**Schizosaccharomyces pombe spt2 – Protein spt2**

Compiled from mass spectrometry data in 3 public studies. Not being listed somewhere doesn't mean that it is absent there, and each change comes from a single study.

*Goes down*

Schizosaccharomyces pombe whole-cell lysates; phosphate-free medium for 24 h vs before starvation: 1.3×
culture medium of Schizosaccharomyces pombe cells grown in defined synthetic medium for 12 h; phosphate starvation for 12 h vs phosphate-replete medium: 1.6× (n=3)

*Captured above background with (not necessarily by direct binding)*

anti-GFP pull-downs of MNase-solubilized chromatin from fission yeast cells; GFP-CENP-A (Cnp1) pull-down vs untagged control: quantified only in GFP-CENP-A bait (n=4)